== Xenopus tropicalis Proteasome subunit alpha type (psma2) ==

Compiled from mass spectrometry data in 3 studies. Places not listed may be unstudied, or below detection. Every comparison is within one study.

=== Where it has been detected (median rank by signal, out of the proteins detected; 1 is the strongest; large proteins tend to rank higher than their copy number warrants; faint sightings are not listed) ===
embryo; #260 of 1900 (1 study)
toe tip; #500 of 2300 (1 study)
back skin; #820 of 2100 (1 study)
toe tip with claw; #870 of 2100 (1 study)

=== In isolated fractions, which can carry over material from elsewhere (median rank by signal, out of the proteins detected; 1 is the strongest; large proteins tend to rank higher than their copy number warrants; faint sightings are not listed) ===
skin, stratum corneum; #320 of 1200 (1 study)

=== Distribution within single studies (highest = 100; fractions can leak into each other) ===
toe tip 100, toe tip with claw 48, back skin 40

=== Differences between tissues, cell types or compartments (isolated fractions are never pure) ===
Xenopus tropicalis | clawless outer toe tips vs back skin | 2.1× higher (n=3)